# CTS1 Endochitinase in Saccharomyces cerevisiae

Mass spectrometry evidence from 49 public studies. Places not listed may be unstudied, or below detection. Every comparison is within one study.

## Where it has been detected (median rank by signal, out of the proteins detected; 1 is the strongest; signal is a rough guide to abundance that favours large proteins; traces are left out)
- colonies | #1000 of 2500 (1 study)
- cultured cells | #1400 of 3500 (43 studies, middle half 1100 to 1800)

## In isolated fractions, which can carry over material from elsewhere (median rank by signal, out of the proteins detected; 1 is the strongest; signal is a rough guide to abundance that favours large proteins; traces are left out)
- cultured cells, nucleus | #280 of 3300 (1 study)
- cultured cells, carbonate-washed membranes | #800 of 2900 (1 study)
- cultured cells, chromatin | #1100 of 4000 (1 study)

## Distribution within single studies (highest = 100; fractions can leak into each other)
- fractions of cultured cells: carbonate-washed membranes 100, whole 89, ER membranes, Rtn1 immunoisolation 81, crude membranes 53
- fractions of cultured cells: 12,000 g pellet 100, 24,000 g pellet 86, 6,000 g pellet 80, 1,000 g pellet 74, down to cytosol 18

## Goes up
- wild-type Saccharomyces cerevisiae cells grown in SCD medium; tunicamycin (4 h) vs untreated: 1.7-fold (n=4)
- wild-type Saccharomyces cerevisiae cells grown in SCD medium; tunicamycin (2 h) vs untreated: 2.2-fold (n=4)
- whole-cell homogenate of Saccharomyces cerevisiae (strain SSY122) cells grown in SCD medium; 8 mM DTT (2 h) vs untreated: 1.6-fold (n=3)

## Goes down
- Saccharomyces cerevisiae P1 strain colonies grown 4 days on GMA medium; whi2 deletion vs wild type: 2.1-fold (n=3)
- Saccharomyces cerevisiae P1 strain colonies grown 4 days on GMA medium; psr1 psr2 double deletion vs wild type: 2.2-fold (n=3)
- whole-cell extracts of Saccharomyces cerevisiae cells sorted by replicative age; replicatively aged vs young cells, both under caloric restriction: 10-fold (n=3)
- chromatin fraction of alpha-factor G1-arrested Saccharomyces cerevisiae cells; Zeocin vs untreated, in wild-type cells: 2.6-fold (n=3)
- diploid SK1 budding yeast cells; 10 h vs 0 h in sporulation medium: 1.8-fold (n=3)
- Saccharomyces cerevisiae W303-derived yeast cells; pho81 deletion vs wild type, both under phosphate starvation: 1.6-fold (n=3)
- Saccharomyces cerevisiae W303-derived yeast cells; atg13 pho81 double deletion vs wild type, both under phosphate starvation: 1.6-fold (n=3)
- Saccharomyces cerevisiae W303-derived yeast cells; atg13 deletion vs wild type, both under nitrogen starvation: 2.2-fold (n=3)
- Saccharomyces cerevisiae W303-derived yeast cells; atg13 pho81 double deletion vs wild type, both under nitrogen starvation: 2.3-fold (n=3)
- Saccharomyces cerevisiae cells; ethanol vs glucose as carbon source, wild type: 1.6-fold (n=4)
- whole cells of Saccharomyces cerevisiae strain BY4741; oleate vs glucose as carbon source: 1.5-fold (n=4)
- haploid Saccharomyces cerevisiae cells grown in SCD medium; prior heat shock vs no heat shock, 1 h glucose starvation: 1.6-fold (n=4)
- haploid Saccharomyces cerevisiae cells grown in SCD medium; prior heat shock vs no heat shock, 1 h glucose starvation with antimycin A: 3.1-fold (n=4)

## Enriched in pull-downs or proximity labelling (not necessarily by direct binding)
- FTP affinity purifications from Saccharomyces cerevisiae cells; wild-type uS5-FTP pull-down vs FTP alone: quantified only in uS5 wild type (n=4)